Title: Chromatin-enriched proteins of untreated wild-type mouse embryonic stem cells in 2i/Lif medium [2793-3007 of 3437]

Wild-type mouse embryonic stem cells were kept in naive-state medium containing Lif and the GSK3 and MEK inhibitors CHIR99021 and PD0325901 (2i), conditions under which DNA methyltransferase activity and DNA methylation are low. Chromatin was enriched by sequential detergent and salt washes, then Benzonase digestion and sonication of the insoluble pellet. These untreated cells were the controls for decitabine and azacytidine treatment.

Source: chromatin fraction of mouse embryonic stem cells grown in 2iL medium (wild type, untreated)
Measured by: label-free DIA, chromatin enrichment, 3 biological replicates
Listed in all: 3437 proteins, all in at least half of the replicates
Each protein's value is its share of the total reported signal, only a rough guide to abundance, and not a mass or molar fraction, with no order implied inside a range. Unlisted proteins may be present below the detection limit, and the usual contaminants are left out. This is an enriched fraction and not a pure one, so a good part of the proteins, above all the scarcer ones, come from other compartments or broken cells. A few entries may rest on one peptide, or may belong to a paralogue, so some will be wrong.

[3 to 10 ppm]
Abhd12 – Lysophosphatidylserine lipase ABHD12 | annotated in: endoplasmic reticulum and mitochondrion
Acadvl – Very long-chain specific acyl-CoA dehydrogenase, mitochondrial | annotated in: mitochondrion
Adhfe1 – Hydroxyacid-oxoacid transhydrogenase, mitochondrial | annotated in: mitochondrion
Adss2 – Adenylosuccinate synthetase isozyme 2 | annotated in: cytoplasm and mitochondrion
Aff4 – AF4/FMR2 family member 4 | annotated in: nucleus and chromosome
Afg3l2 – Mitochondrial inner membrane m-AAA protease component AFG3L2 | annotated in: mitochondrion
Alg13 – UDP-N-acetylglucosamine transferase subunit ALG13 | annotated in: endoplasmic reticulum
Angel2 – Protein angel homolog 2
Anxa11 – Annexin A11 | annotated in: cytoplasm and melanosome
Anxa3 – Annexin A3
Arpc3 – Actin-related protein 2/3 complex subunit 3 | annotated in: cytoplasm and cytoskeleton
Asap2 – Arf-GAP with SH3 domain, ANK repeat and PH domain-containing protein 2 | annotated in: cytoplasm and Golgi
Asxl1 – Polycomb group protein ASXL1 | annotated in: nucleus
Atf2 – Cyclic AMP-dependent transcription factor ATF-2 | annotated in: nucleus and cytoplasm
Atf6b – Cyclic AMP-dependent transcription factor ATF-6 beta | annotated in: endoplasmic reticulum and nucleus
Atp2a3 – Sarcoplasmic/endoplasmic reticulum calcium ATPase 3 | annotated in: endoplasmic reticulum and sarcoplasmic reticulum membrane
Atp5f1d – ATP synthase F(1) complex subunit delta, mitochondrial | annotated in: mitochondrion
Atp5me – ATP synthase F(0) complex subunit e, mitochondrial | annotated in: mitochondrion
Atp5pd – ATP synthase peripheral stalk subunit d, mitochondrial | annotated in: mitochondrion
Bak1 – Bcl-2 homologous antagonist/killer | annotated in: mitochondrion
Bckdhb – 2-oxoisovalerate dehydrogenase subunit beta, mitochondrial | annotated in: mitochondrion
Bckdk – Branched-chain alpha-ketoacid dehydrogenase kinase | annotated in: mitochondrion
Bdp1 – Transcription factor TFIIIB component B'' homolog | annotated in: nucleus
Brcc3 – Lys-63-specific deubiquitinase BRCC36 | annotated in: nucleus and cytoplasm
Brf1 – Transcription factor IIIB 90 kDa subunit | annotated in: nucleus
Brms1 – Breast cancer metastasis-suppressor 1 homolog | annotated in: nucleus and cytoplasm
C1qb – Complement C1q subcomponent subunit B | annotated in: secreted and cell surface
Capn1 – Calpain-1 catalytic subunit | annotated in: cytoplasm and cell membrane
Capns1 – Calpain small subunit 1 | annotated in: cytoplasm and cell membrane
Carm1 – Histone-arginine methyltransferase CARM1 | annotated in: nucleus and cytoplasm
Ccdc180 – Coiled-coil domain containing 180
Ccdc97 – Coiled-coil domain-containing protein 97 | annotated in: nucleus
Ccp110 – Centriolar coiled-coil protein of 110 kDa | annotated in: cytoplasm and cytoskeleton
Ccsap – Centriole, cilia and spindle-associated protein | annotated in: cytoplasm and cytoskeleton
Cep128 – Centrosomal protein of 128 kDa | annotated in: cytoplasm and cytoskeleton
Cep135 – Centrosomal protein of 135 kDa | annotated in: cytoplasm and cytoskeleton
Cep162 – Centrosomal protein of 162 kDa | annotated in: cytoplasm and cytoskeleton
Cep295 – Centrosomal protein of 295 kDa | annotated in: cytoplasm and cytoskeleton
Chek1 – Serine/threonine-protein kinase Chk1 | annotated in: nucleus and chromosome
Cic – Protein capicua homolog | annotated in: nucleus
Cntrl – Centriolin | annotated in: cytoplasm and cytoskeleton
Col15a1 – Collagen alpha-1(XV) chain | annotated in: secreted and extracellular space
Cyp51a1 – Lanosterol 14-alpha demethylase | annotated in: endoplasmic reticulum and microsome membrane
Dad1 – Dolichyl-diphosphooligosaccharide--protein glycosyltransferase subunit DAD1 | annotated in: endoplasmic reticulum
Dcaf4 – DDB1- and CUL4-associated factor 4
Dcaf8 – DDB1- and CUL4-associated factor 8 | annotated in: nucleus and cytoplasm
Ddb2 – DNA damage-binding protein 2 | annotated in: nucleus and chromosome
Dnajb12 – DnaJ homolog subfamily B member 12 | annotated in: endoplasmic reticulum and nucleus
Dnajc2 – DnaJ homolog subfamily C member 2 | annotated in: nucleus and cytoplasm
Dnajc3 – DnaJ homolog subfamily C member 3 | annotated in: endoplasmic reticulum
Dnajc8 – DnaJ homolog subfamily C member 8 | annotated in: nucleus
Dph1 – 2-(3-amino-3-carboxypropyl)histidine synthase subunit 1 | annotated in: nucleus and cytoplasm
Dtx2 – Probable E3 ubiquitin-protein ligase DTX2 | annotated in: cytoplasm and nucleus
Dusp11 – RNA/RNP complex-1-interacting phosphatase | annotated in: nucleus
Dync1li1 – Cytoplasmic dynein 1 light intermediate chain 1 | annotated in: cytoplasm and chromosome
Ecpas – Proteasome adapter and scaffold protein ECM29 | annotated in: endoplasmic reticulum and endosome
Efl1 – Elongation factor-like GTPase 1
Ei24 – Etoposide-induced protein 2.4 | annotated in: nucleus and cytoplasm
Eif2d – Eukaryotic translation initiation factor 2D | annotated in: cytoplasm
Eif4enif1 – Eukaryotic translation initiation factor 4E transporter | annotated in: cytoplasm and nucleus
Eif4h – Eukaryotic translation initiation factor 4H | annotated in: cytoplasm and perinuclear region
Emc2 – ER membrane protein complex subunit 2 | annotated in: endoplasmic reticulum
Exoc8 – Exocyst complex component 8 | annotated in: cytoplasm and perinuclear region
Eya2 – Protein phosphatase EYA2 | annotated in: cytoplasm and nucleus
Fam219a – Protein FAM219A
Fbxo22 – F-box only protein 22 | annotated in: cytoplasm and myofibril
Fbxo28 – F-box only protein 28 | annotated in: chromosome and centromere
Fdxr – NADPH:adrenodoxin oxidoreductase, mitochondrial | annotated in: mitochondrion
Fkbp2 – Peptidyl-prolyl cis-trans isomerase FKBP2 | annotated in: endoplasmic reticulum
Fkbp8 – Peptidyl-prolyl cis-trans isomerase FKBP8 | annotated in: mitochondrion
Fnta – Protein farnesyltransferase/geranylgeranyltransferase type-1 subunit alpha
Foxk1 – Forkhead box protein K1 | annotated in: nucleus and cytoplasm
Foxn2 – Forkhead box N2
Fzr1 – Fizzy-related protein homolog
Gclm – Glutamate--cysteine ligase regulatory subunit
Ggnbp2 – Gametogenetin-binding protein 2 | annotated in: cytoplasmic vesicle
Glg1 – Golgi apparatus protein 1 | annotated in: cell membrane and Golgi
Gls – Glutaminase kidney isoform, mitochondrial | annotated in: mitochondrion and cytoplasm
Gm14444 – Predicted gene 14444
Gopc – Golgi-associated PDZ and coiled-coil motif-containing protein | annotated in: cytoplasm and Golgi
Gpatch2 – G patch domain-containing protein 2 | annotated in: nucleus and nucleolus
Gpkow – G-patch domain and KOW motifs-containing protein | annotated in: nucleus
Gprasp1 – G-protein coupled receptor-associated sorting protein 1 | annotated in: cytoplasm
Gstm1 – Glutathione S-transferase Mu 1 | annotated in: cytoplasm
Hacd2 – Very-long-chain (3R)-3-hydroxyacyl-CoA dehydratase 2 | annotated in: endoplasmic reticulum
Hadh – Hydroxyacyl-coenzyme A dehydrogenase, mitochondrial | annotated in: mitochondrion and nucleus
Helz – Probable helicase with zinc finger domain | annotated in: nucleus
Herc2 – E3 ubiquitin-protein ligase HERC2 | annotated in: cytoplasm and cytoskeleton
Hoxc12 – Homeobox protein Hox-C12 | annotated in: nucleus
Hs6st1 – Heparan-sulfate 6-O-sulfotransferase 1 | annotated in: membrane
Idh3b – Isocitrate dehydrogenase [NAD] subunit, mitochondrial
Ighd – Immunoglobulin heavy constant delta
Ipo11 – Importin-11 | annotated in: cytoplasm and nucleus
Iqgap3 – IQ motif containing GTPase activating protein 3
Itpk1 – Inositol-tetrakisphosphate 1-kinase
Jcad – Junctional cadherin 5-associated protein | annotated in: cell junction and adherens junction
Kars1 – Lysine--tRNA ligase | annotated in: cytoplasm and cytosol
Kctd3 – BTB/POZ domain-containing protein KCTD3 | annotated in: cell membrane
Kif1c – Kinesin-like protein KIF1C | annotated in: cytoplasm and cytoskeleton
Klf10 – Krueppel-like factor 10 | annotated in: nucleus
Klhl22 – Kelch-like protein 22 | annotated in: cytoplasm and cytosol
Kynu – Kynureninase | annotated in: cytoplasm and cytosol
Lck – Proto-oncogene tyrosine-protein kinase LCK | annotated in: cell membrane and cytoplasm
Lrch2 – Leucine-rich repeat and calponin homology domain-containing protein 2
Map2k6 – Dual specificity mitogen-activated protein kinase kinase 6 | annotated in: nucleus and cytoplasm
Map4k1 – Mitogen-activated protein kinase kinase kinase kinase 1
Mat2b – Methionine adenosyltransferase 2 subunit beta
Me1 – NADP-dependent malic enzyme | annotated in: cytoplasm
Med15 – Mediator of RNA polymerase II transcription subunit 15 | annotated in: cytoplasm and nucleus
Mettl6 – tRNA N(3)-cytidine methyltransferase METTL6 | annotated in: cytoplasm and nucleus
Mib1 – E3 ubiquitin-protein ligase MIB1 | annotated in: cytoplasm and cytoskeleton
Mllt10 – Protein AF-10 | annotated in: nucleus
Mon2 – Protein MON2 homolog | annotated in: early endosome membrane
Mpp1 – 55 kDa erythrocyte membrane protein | annotated in: cell membrane and cell projection
Mri1 – Methylthioribose-1-phosphate isomerase | annotated in: cytoplasm and nucleus
Mrpl2 – Large ribosomal subunit protein uL2m | annotated in: mitochondrion
Mrps9 – Small ribosomal subunit protein uS9m | annotated in: mitochondrion
Msi1 – RNA-binding protein Musashi homolog 1 | annotated in: cytoplasm and nucleus
Mterf1b/Mterf1a – Transcription termination factor 1b, mitochondrial | annotated in: mitochondrion
Mtor – Serine/threonine-protein kinase mTOR | annotated in: lysosome and endoplasmic reticulum
Myg1 – MYG1 exonuclease | annotated in: nucleus and nucleoplasm
Naa15 – N-alpha-acetyltransferase 15, NatA auxiliary subunit | annotated in: cytoplasm and nucleus
Ncoa2 – Nuclear receptor coactivator 2 | annotated in: nucleus
Ndufa9 – NADH dehydrogenase [ubiquinone] 1 alpha subcomplex subunit 9, mitochondrial | annotated in: mitochondrion
Ndufs7 – NADH dehydrogenase [ubiquinone] iron-sulfur protein 7, mitochondrial | annotated in: mitochondrion
Nisch – Nischarin | annotated in: cell membrane and cytoplasm
Nol4l – Nucleolar protein 4-like
Nsun4 – 5-cytosine rRNA methyltransferase NSUN4 | annotated in: mitochondrion
Nudcd1 – NudC domain-containing protein 1 | annotated in: cytoplasm and nucleus
Nufip2 – FMR1-interacting protein NUFIP2 | annotated in: nucleus and cytoplasm
Oas1a – 2'-5'-oligoadenylate synthase 1A | annotated in: cytoplasm and mitochondrion
Orc6 – Origin recognition complex subunit 6 | annotated in: nucleus
Otud3 – OTU domain-containing protein 3 | annotated in: cytoplasm and nucleus
P3h1 – Prolyl 3-hydroxylase 1 | annotated in: endoplasmic reticulum and secreted
Pak2 – Serine/threonine-protein kinase PAK 2 | annotated in: cytoplasm and nucleus
Pals1 – Protein PALS1 | annotated in: Golgi and cell membrane
Papolg – Poly(A) polymerase gamma | annotated in: nucleus
Pcbp4 – Poly(rC)-binding protein 4 | annotated in: cytoplasm
Pcyt1a – Choline-phosphate cytidylyltransferase A | annotated in: cytoplasm and cytosol
Pdia6 – Protein disulfide-isomerase A6 | annotated in: endoplasmic reticulum and cell membrane
Pelo – Protein pelota homolog | annotated in: cytoplasm
Pfkl – ATP-dependent 6-phosphofructokinase, liver type | annotated in: cytoplasm
Pgrmc2 – Membrane-associated progesterone receptor component 2 | annotated in: membrane and nucleus
Pigk – GPI-anchor transamidase | annotated in: endoplasmic reticulum
Plekha5 – Pleckstrin homology domain containing, family A member 5
Plekhf2 – Pleckstrin homology domain-containing family F member 2 | annotated in: early endosome membrane and endoplasmic reticulum
Plxna1 – Plexin-A1 | annotated in: cell membrane
Polb – DNA polymerase beta | annotated in: nucleus and cytoplasm
Poldip2 – Polymerase delta-interacting protein 2 | annotated in: mitochondrion and nucleus
Polr2j – DNA-directed RNA polymerase II subunit RPB11 | annotated in: nucleus
Pot1b – Protection of telomeres protein 1
Ppp2r2a – Serine/threonine-protein phosphatase 2A 55 kDa regulatory subunit B alpha isoform
Ppp4r3a – Serine/threonine-protein phosphatase 4 regulatory subunit 3A | annotated in: cytoplasm and cytoskeleton
Prkcsh – Glucosidase 2 subunit beta | annotated in: endoplasmic reticulum
Prpf18 – Pre-mRNA-splicing factor 18 | annotated in: nucleus
Prrc2a – Protein PRRC2A | annotated in: cytoplasm and nucleus
Psma2 – Proteasome subunit alpha type-2 | annotated in: cytoplasm and nucleus
Ptges – Prostaglandin E synthase | annotated in: membrane and cytoplasm
Pycr2 – Pyrroline-5-carboxylate reductase 2 | annotated in: cytoplasm and mitochondrion
Q80X32 – UPF0461 protein C5orf24 homolog
Rad52 – DNA repair protein RAD52 homolog | annotated in: nucleus
Rad54l – DNA repair and recombination protein RAD54-like | annotated in: nucleus
Rbfa – Putative ribosome-binding factor A, mitochondrial | annotated in: mitochondrion
Recql4 – ATP-dependent DNA helicase Q4 | annotated in: cytoplasm and nucleus
Riok3 – Serine/threonine-protein kinase RIO3 | annotated in: cytoplasm
Rnf17 – RING finger protein 17 | annotated in: cytoplasm and nucleus
Rnf20 – E3 ubiquitin-protein ligase BRE1A | annotated in: nucleus
Rnf7 – RING-box protein 2 | annotated in: cytoplasm and nucleus
Sart3 – Spliceosome associated factor 3, U4/U6 recycling protein | annotated in: nucleus and nucleoplasm
Sbf1 – Myotubularin-related protein 5 | annotated in: cytoplasm and perinuclear region
Septin11 – Septin-11 | annotated in: cytoplasm and cytoskeleton
Septin7 – Septin-7 | annotated in: cytoplasm and chromosome
Serbp1 – SERPINE1 mRNA-binding protein 1 | annotated in: cytoplasm and nucleus
Serpinb5 – Serpin B5 | annotated in: secreted and extracellular space
Shcbp1 – SHC SH2 domain-binding protein 1 | annotated in: midbody and cytoplasm
Sirt1 – NAD-dependent protein deacetylase sirtuin-1 | annotated in: nucleus and pml body
Slc25a20 – Mitochondrial carnitine/acylcarnitine carrier protein | annotated in: mitochondrion
Slc29a1 – Equilibrative nucleoside transporter 1 | annotated in: basolateral cell membrane and apical cell membrane
Slc35f2 – Solute carrier family 35 member F2 | annotated in: membrane
Slf1 – SMC5-SMC6 complex localization factor protein 1 | annotated in: nucleus and cytoplasm
Snx3 – Sorting nexin-3 | annotated in: early endosome and cytoplasmic vesicle
Sptlc2 – Serine palmitoyltransferase 2 | annotated in: endoplasmic reticulum
Srp9 – Signal recognition particle 9 kDa protein | annotated in: cytoplasm
Ss18 – Protein SSXT | annotated in: nucleus
Ssh2 – Protein phosphatase Slingshot homolog 2 | annotated in: cytoplasm and cytoskeleton
Stn1 – CST complex subunit STN1 | annotated in: nucleus and chromosome
Stt3a – Dolichyl-diphosphooligosaccharide--protein glycosyltransferase subunit STT3A | annotated in: endoplasmic reticulum
Syne3 – Nesprin-3 | annotated in: nucleus and rough endoplasmic reticulum
Tanc2 – Protein TANC2 | annotated in: cell projection and dendritic spine
Taok1 – Serine/threonine-protein kinase TAO1 | annotated in: cytoplasm
Tcf12 – Transcription factor 12 | annotated in: nucleus
Tcf25 – Ribosome quality control complex subunit TCF25 | annotated in: nucleus and cytoplasm
Tdrp – Testis development-related protein | annotated in: nucleus and cytoplasm
Tle1 – Transducin-like enhancer protein 1 | annotated in: nucleus and cytoplasm
Tle5 – TLE family member 5 | annotated in: nucleus
Top1mt – DNA topoisomerase I, mitochondrial | annotated in: mitochondrion
Tradd – Tumor necrosis factor receptor type 1-associated DEATH domain protein | annotated in: nucleus and cytoplasm
Trim37 – E3 ubiquitin-protein ligase TRIM37 | annotated in: chromosome and cytoplasm
Trmt1 – tRNA (guanine(26)-N(2))-dimethyltransferase | annotated in: mitochondrion and nucleus
Tsen34 – tRNA-splicing endonuclease subunit Sen34 | annotated in: nucleus and nucleolus
Tubb2a – Tubulin beta-2A chain | annotated in: cytoplasm and cytoskeleton
Txn – Thioredoxin | annotated in: nucleus and cytoplasm
Ubr4 – E3 ubiquitin-protein ligase UBR4 | annotated in: cytoplasm and cytoskeleton
Upf2 – Regulator of nonsense transcripts 2 | annotated in: cytoplasm and perinuclear region
Upf3a – UPF3 regulator of nonsense transcripts homolog A (Yeast)
Uqcrfs1 – Cytochrome b-c1 complex subunit Rieske, mitochondrial | annotated in: mitochondrion
Usp37 – Ubiquitin carboxyl-terminal hydrolase 37 | annotated in: nucleus and chromosome
Vps51 – Vacuolar protein sorting-associated protein 51 homolog | annotated in: Golgi and recycling endosome
Vta1 – Vacuolar protein sorting-associated protein VTA1 homolog | annotated in: cytoplasm and endosome membrane
Xpo7 – Exportin-7 | annotated in: cytoplasm and nucleus
Ythdf2 – YTH domain-containing family protein 2 | annotated in: cytoplasm and cytosol
Zfp97 – Zinc finger protein 97
Znf639 – Zinc finger protein 639 | annotated in: nucleus
Znf654 – Zinc finger protein 654 | annotated in: nucleus
Znf746 – Zinc finger protein 746 | annotated in: cytoplasm and nucleus